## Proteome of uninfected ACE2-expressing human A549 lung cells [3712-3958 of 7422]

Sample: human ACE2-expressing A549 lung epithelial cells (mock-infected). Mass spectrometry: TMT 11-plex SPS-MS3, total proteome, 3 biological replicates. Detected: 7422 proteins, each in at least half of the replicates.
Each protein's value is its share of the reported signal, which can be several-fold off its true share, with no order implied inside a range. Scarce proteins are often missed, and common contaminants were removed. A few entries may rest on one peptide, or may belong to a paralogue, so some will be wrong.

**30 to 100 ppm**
Gene name,Accession
AAMDC,Q9H7C9
ABCB1,P08183
ABCB8,Q9NUT2
ABHD16A,O95870
ABRAXAS2,Q15018
ACAP2,Q15057
ACP6,Q9NPH0
ADO,Q96SZ5
AGFG2,O95081
AGPAT3,Q9NRZ7
ALG2,Q9H553
AMZ2,Q86W34
AP2S1,P53680
AP3M2,P53677
ARHGEF2,Q92974
ARL2,P36404
ARMC6,Q6NXE6
ASAP2,O43150
ATP5F1EP2,Q5VTU8
BICD1,Q96G01
BNIP1,Q12981
BRAF,P15056
CACNA2D1,P54289
CAMSAP1,Q5T5Y3
CARHSP1,Q9Y2V2
CASP3,P42574
CASP7,P55210
CCDC88C,Q9P219
CCDC97,Q96F63
CCNT1,O60563
CDC26,Q8NHZ8
CHCHD2,Q9Y6H1
CHD1,O14646
CHD8,Q9HCK8
CHM,P24386
CHMP7,Q8WUX9
CIAO2B,Q9Y3D0
CISD2,Q8N5K1
CLCN7,P51798
CLEC16A,Q2KHT3
CMIP,Q8IY22
COG2,Q14746
COIL,P38432
COMMD3,Q9UBI1
COPS7A,Q9UBW8
CRYZL1,O95825
CST3,P01034
CTSL,P07711
CTTNBP2NL,Q9P2B4
CWC27,Q6UX04
CXCL5,P42830
CYB5A,P00167
DDX52,Q9Y2R4
DLGAP5,Q15398
DNMBP,Q6XZF7
DPH1,Q9BZG8
EED,O75530
EHHADH,Q08426
EIF4E2,O60573
ELP4,Q96EB1
EMC4,Q5J8M3
EPHX2,P34913
ERAP1,Q9NZ08
ERCC5,P28715
ERI1,Q8IV48
FAM169A,Q9Y6X4
FAS,P25445
FBXO21,O94952
FERMT1,Q9BQL6
FIS1,Q9Y3D6
FOXK2,Q01167
GABARAP,O95166
GABARAPL1,Q9H0R8
GABPA,Q06546
GALT,P07902
GATAD2A,Q86YP4
GDAP1,Q8TB36
GINS1,Q14691
GJA1,P17302
GLDC,P23378
GOLIM4,O00461
GOSR2,O14653
GSK3B,P49841
HDAC6,Q9UBN7
HDHD2,Q9H0R4
HERPUD1,Q15011
HLA-C,P10321
HPS6,Q86YV9
IKBKB,O14920
INTS14,Q96SY0
INTS7,Q9NVH2
IPO11,Q9UI26
ITCH,Q96J02
ITGA5,P08648
ITSN2,Q9NZM3
KDSR,Q06136
KIF7,Q2M1P5
KTI12,Q96EK9
LEO1,Q8WVC0
LRRC57,Q8N9N7
LZTFL1,Q9NQ48
MAP3K6,O95382
MARK3,P27448
MBD1,Q9UIS9
MBD2,Q9UBB5
MCRIP1,C9JLW8
MED23,Q9ULK4
MGRN1,O60291
MICALL2,Q8IY33
MLKL,Q8NB16
MLST8,Q9BVC4
MMTAG2,Q9BU76
MNAT1,P51948
MOV10,Q9HCE1
MPI,P34949
MPZL1,O95297
MRM1,Q6IN84
MRPL33,O75394
MRPS11,P82912
MTARC2,Q969Z3
MTIF2,P46199
NAA40,Q86UY6
NAF1,Q96HR8
NDC80,O14777
NDUFA3,O95167
NDUFB8,O95169
NEBL,O76041
NEO1,Q92859
NFX1,Q12986
NMT2,O60551
NOM1,Q5C9Z4
NT5C,Q8TCD5
NT5C3B,Q969T7
NUDT16,Q96DE0
OTUD6B,Q8N6M0
PAIP2,Q9BPZ3
PATJ,Q8NI35
PCBP4,P57723
PFDN4,Q9NQP4
PFKFB2,O60825
PHC2,Q8IXK0
PIGK,Q92643
PIH1D1,Q9NWS0
PIK3C3,Q8NEB9
PLBD2,Q8NHP8
PLCB4,Q15147
PLD1,Q13393
PLEKHA7,Q6IQ23
PLEKHG3,A1L390
PM20D2,Q8IYS1
POLR1C,O15160
POLR2D,O15514
POLR2G,P62487
POLR2J,P52435
POM121,Q96HA1
PPAN,Q9NQ55
PPP4C,P60510
PTK2B,Q14289
PTPN2,P17706
PVR,P15151
RAB32,Q13637
RAB8B,Q92930
RAMAC,Q9BTL3
RAP2A,P10114
RAPGEF6,Q8TEU7
RASA1,P20936
RBCK1,Q9BYM8
RBM33,Q96EV2
RBM5,P52756
RCOR3,Q9P2K3
RMC1,Q96DM3
RNF113A,O15541
RPS4Y1,P22090
RPS6KB1,P23443
RRM2B,Q7LG56
SDHC,Q99643
SEC61A2,Q9H9S3
SEPTIN10,Q9P0V9
SERINC1,Q9NRX5
SHARPIN,Q9H0F6
SHPK,Q9UHJ6
SIX5,Q8N196
SLAIN2,Q9P270
SLC38A10,Q9HBR0
SLC39A7,Q92504
SMARCAD1,Q9H4L7
SPAG5,Q96R06
SPCS3,P61009
SPG7,Q9UQ90
SPIN1,Q9Y657
SPRYD7,Q5W111
SPTLC2,O15270
SRR,Q9GZT4
SSNA1,O43805
STAMBPL1,Q96FJ0
STARD9,Q9P2P6
STX12,Q86Y82
STX18,Q9P2W9
STX3,Q13277
STX5,Q13190
STX8,Q9UNK0
SURF2,Q15527
SYTL2,Q9HCH5
TBC1D17,Q9HA65
TBK1,Q9UHD2
TCEAL3,Q969E4
TFE3,P19532
TGFBI,Q15582
THOC7,Q6I9Y2
TIMM17B,O60830
TIMM8B,Q9Y5J9
TM9SF1,O15321
TMCO1,Q9UM00
TMED8,Q6PL24
TMEM33,P57088
TPX2,Q9ULW0
TRAPPC4,Q9Y296
TRAPPC8,Q9Y2L5
TRIM26,Q12899
TRMT5,Q32P41
TRMT61A,Q96FX7
TSC22D1,Q15714
TSPYL1,Q9H0U9
TSR3,Q9UJK0
TTC3,P53804
TTYH3,Q9C0H2
UBE2C,O00762
UBE2D3,P61077
UBE2E1,P51965
USP36,Q9P275
UTP3,Q9NQZ2
VIRMA,Q69YN4
VMP1,Q96GC9
VPS41,P49754
WDR35,Q9P2L0
WDR75,Q8IWA0
WWTR1,Q9GZV5
XDH,P47989
XIAP,P98170
XPO4,Q9C0E2
XPR1,Q9UBH6
ZBED1,O96006
ZFAND6,Q6FIF0
ZMIZ1,Q9ULJ6
ZMYM4,Q5VZL5
ZNF330,Q9Y3S2
ZNF830,Q96NB3